## Plasma lipids after 8 weeks of treadmill endurance training versus sedentary controls in male F344 rats

Adult male Fischer 344 rats ran on a treadmill 5 days a week for 8 weeks at about 70% of maximal oxygen uptake, building up to 50-minute sessions. Sedentary controls of the same cohort and age spent 15 minutes a day on a stationary treadmill. Plasma lipids of the two groups were compared by untargeted reversed-phase LC-MS in positive ion mode.

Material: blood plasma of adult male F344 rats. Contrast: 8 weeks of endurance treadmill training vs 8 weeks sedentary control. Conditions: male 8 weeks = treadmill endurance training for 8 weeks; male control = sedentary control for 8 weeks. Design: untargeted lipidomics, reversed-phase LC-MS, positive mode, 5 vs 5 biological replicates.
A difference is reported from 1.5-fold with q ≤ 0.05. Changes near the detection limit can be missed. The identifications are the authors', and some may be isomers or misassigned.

Of 380 compounds compared, 12 were higher and 6 lower in “male 8 weeks” than in “male control”.

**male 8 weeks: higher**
PC 30:1: 2.5×, q=0.01; LPC 16:1: 2×, q=0.02; PC 35:3: 2×, q=0.01; LPC 18:3: 2×, q=0.01; LPC 17:1: 1.9×, q=0.01; PC 32:1: 1.9×, q=0.04; CE 18:3: 1.8×, q=0.01; PC 34:3: 1.7×, q=0.01; PC 32:2: 1.7×, q=0.02; LPC 14:0: 1.6×, q=0.01; LPC 20:3: 1.6×, q=0.03; PC 33:1: 1.6×, q=0.01.

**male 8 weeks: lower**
PE 38:6: 1.8×, q=0.01; SiE 22:6: 1.7×, q=0.01; PI 18:0_22:5: 1.6×, q=0.01; PC 42:8: 1.6×, q=0.02; TG 52:4: 1.5×, q=0.02; Cer 18:1;O2/18:0: 1.5×, q=0.04.

The lipids that rise with training are mostly phosphatidylcholines and lysophosphatidylcholines carrying shorter, monounsaturated or 18:3 chains, such as LPC 16:1, LPC 18:3, PC 32:1 and PC 30:1. Those that fall include several species carrying 22:6 or 22:5 chains, such as PE 38:6, SiE 22:6 and PI 18:0_22:5. Most of these changes are about two-fold or less.